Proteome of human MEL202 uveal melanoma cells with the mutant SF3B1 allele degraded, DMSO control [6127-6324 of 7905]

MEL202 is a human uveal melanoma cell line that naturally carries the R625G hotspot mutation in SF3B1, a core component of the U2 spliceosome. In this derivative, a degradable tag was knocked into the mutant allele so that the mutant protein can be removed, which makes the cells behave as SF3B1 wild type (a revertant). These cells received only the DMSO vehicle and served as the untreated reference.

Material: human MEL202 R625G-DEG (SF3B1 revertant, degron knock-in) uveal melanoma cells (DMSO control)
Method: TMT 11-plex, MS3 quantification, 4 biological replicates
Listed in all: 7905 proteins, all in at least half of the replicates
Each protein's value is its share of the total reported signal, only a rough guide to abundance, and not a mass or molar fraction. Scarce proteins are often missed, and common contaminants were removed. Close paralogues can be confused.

TIMP1: 15 ppm
MBLAC1: 15 ppm
MEA1: 15 ppm
SKP2: 15 ppm
ATXN3: 15 ppm
GLT8D1: 15 ppm
FAM120C: 15 ppm
ASH1L: 15 ppm
GLMP: 15 ppm
JUN: 15 ppm
AMOTL2: 15 ppm
CWC25: 15 ppm
RABIF: 15 ppm
AREL1: 15 ppm
POTEJ: 15 ppm
BCL9L: 15 ppm
AGTRAP: 15 ppm
THAP11: 15 ppm
PCGF2: 15 ppm
POLR2J: 15 ppm
AIRIM: 15 ppm
CLGN: 15 ppm
SLC6A17: 15 ppm
PRKACB: 15 ppm
THG1L: 15 ppm
RPS6KA5: 15 ppm
CARMIL1: 15 ppm
LIN7A: 15 ppm
NOP10: 15 ppm
TMEM101: 15 ppm
DOCK8: 15 ppm
ITFG1: 15 ppm
CEP290: 15 ppm
CEMIP2: 15 ppm
KIF18A: 15 ppm
CPEB2: 15 ppm
EAF1: 15 ppm
LATS1: 15 ppm
SLC9A6: 15 ppm
TRMT61A: 15 ppm
PPP1R16A: 15 ppm
FHL3: 15 ppm
SUFU: 15 ppm
NIN: 15 ppm
CDK14: 15 ppm
TMCO3: 15 ppm
KIAA1217: 15 ppm
IFT43: 15 ppm
ZNF830: 15 ppm
AP4M1: 15 ppm
TAGLN: 15 ppm
LYRM4: 15 ppm
ZZZ3: 15 ppm
RNF220: 15 ppm
BCL2L1: 15 ppm
DR1: 15 ppm
DOCK6: 15 ppm
REPIN1: 15 ppm
MRPS18C: 15 ppm
YIPF5: 15 ppm
CBL: 15 ppm
TBC1D1: 15 ppm
NBEAL2: 15 ppm
MAPKBP1: 15 ppm
H2AC21: 15 ppm
CNRIP1: 15 ppm
TATDN2: 15 ppm
NPRL3: 15 ppm
INO80E: 15 ppm
TADA2B: 15 ppm
SDSL: 15 ppm
IFT122: 15 ppm
PPP1R14B: 15 ppm
WDR83: 15 ppm
RHOBTB3: 15 ppm
MADD: 15 ppm
GCA: 15 ppm
FCSK: 15 ppm
FCGRT: 15 ppm
OSBPL10: 15 ppm
SPRYD3: 15 ppm
RFX3: 15 ppm
ZFP42: 15 ppm
IFRD2: 15 ppm
ZDHHC3: 15 ppm
CBLB: 15 ppm
ARAP3: 15 ppm
MAPK7: 15 ppm
PSMG2: 15 ppm
C5orf24: 14 ppm
MOB2: 14 ppm
MITD1: 14 ppm
TIMM8B: 14 ppm
UMAD1: 14 ppm
ZBTB1: 14 ppm
IFT20: 14 ppm
C19orf25: 14 ppm
CLK2: 14 ppm
LENG9: 14 ppm
MZT1: 14 ppm
TXNDC15: 14 ppm
ITM2C: 14 ppm
VKORC1L1: 14 ppm
WWP1: 14 ppm
RMI2: 14 ppm
DNM3: 14 ppm
PPM1D: 14 ppm
MED13L: 14 ppm
SMTN: 14 ppm
YPEL5: 14 ppm
PHF12: 14 ppm
THTPA: 14 ppm
C1D: 14 ppm
LYRM2: 14 ppm
RDH14: 14 ppm
ANKRD39: 14 ppm
SPON2: 14 ppm
S100B: 14 ppm
COMMD1: 14 ppm
AHNAK2: 14 ppm
ZNF706: 14 ppm
LYSMD2: 14 ppm
GLIPR2: 14 ppm
ADCK1: 14 ppm
EME1: 14 ppm
PIGO: 14 ppm
TOMM40L: 14 ppm
SC5D: 14 ppm
BANP: 14 ppm
TARBP2: 14 ppm
SV2A: 14 ppm
E2F7: 14 ppm
TLE5: 14 ppm
AP5Z1: 14 ppm
FPGS: 14 ppm
GIGYF1: 14 ppm
ACAP3: 14 ppm
MEST: 14 ppm
ALG11: 14 ppm
MT-ND5: 14 ppm
ARID4A: 14 ppm
PEX26: 14 ppm
WWC3: 14 ppm
LRATD2: 14 ppm
CEP192: 14 ppm
ARHGEF26: 14 ppm
PLD6: 14 ppm
PAN2: 14 ppm
CAMK2G: 14 ppm
ALX1: 14 ppm
BLOC1S5: 14 ppm
CEP128: 14 ppm
ZBTB43: 14 ppm
RFX7: 14 ppm
ZBTB8OS: 14 ppm
ZNF691: 14 ppm
CHST12: 14 ppm
SH3BP5L: 14 ppm
CFAP36: 14 ppm
ZBTB41: 14 ppm
CHRAC1: 14 ppm
GSTCD: 14 ppm
ESCO1: 14 ppm
ESRRA: 14 ppm
RAB1B: 14 ppm
GABARAPL2: 14 ppm
RAB4B: 14 ppm
CHURC1: 14 ppm
UQCC4: 14 ppm
ATP13A3: 14 ppm
RXRA: 14 ppm
CRADD: 14 ppm
ACAD8: 14 ppm
ATF6: 14 ppm
WDFY3: 14 ppm
NFYB: 13 ppm
MMAB: 13 ppm
CHAC2: 13 ppm
OAF: 13 ppm
MTRF1L: 13 ppm
SYDE1: 13 ppm
UBTD1: 13 ppm
QSOX1: 13 ppm
CDR2L: 13 ppm
SH3BP2: 13 ppm
TWSG1: 13 ppm
UBE2D1: 13 ppm
SETD1B: 13 ppm
HCFC2: 13 ppm
MAP4K2: 13 ppm
SEC14L2: 13 ppm
PEX16: 13 ppm
STARD3NL: 13 ppm
BRF1: 13 ppm
BBS7: 13 ppm
RNASEH2C: 13 ppm
SSR3: 13 ppm
GID4: 13 ppm